== Pseudomonas aeruginosa hchA, Protein/nucleic acid deglycase HchA ==

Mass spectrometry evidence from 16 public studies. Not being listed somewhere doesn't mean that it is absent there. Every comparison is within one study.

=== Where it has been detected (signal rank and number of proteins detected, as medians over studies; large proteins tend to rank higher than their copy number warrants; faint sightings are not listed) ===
* pellicle biofilm  no. 480 of 1800 (1 study)
* cultured cells  no. 870 of 2800 (14 studies, middle half 640 to 1500)
* cultured cells (Pseudomonas aeruginosa with Pseudomonas phage phiKZ)  no. 1800 of 3300 (1 study)
* cultured cells (Pseudomonas aeruginosa with Pseudomonas phage WCHPA-P1)  no. 2000 of 3400 (1 study)

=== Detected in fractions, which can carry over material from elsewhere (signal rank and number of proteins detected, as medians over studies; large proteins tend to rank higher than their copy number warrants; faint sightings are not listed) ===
* cultured cells, membranes  no. 690 of 3600 (1 study)

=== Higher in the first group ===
* Pseudomonas aeruginosa clinical isolate LESB58 grown in cation-adjusted Mueller-Hinton broth; hydrogen peroxide (2 h) vs untreated 2 h control: 1.6-fold (n=4)

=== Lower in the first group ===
* Pseudomonas aeruginosa UCBPP-PA14 cells in MOPS minimal medium; nutrient-replete growth vs 48 h nitrogen starvation: 4.8-fold (n=4)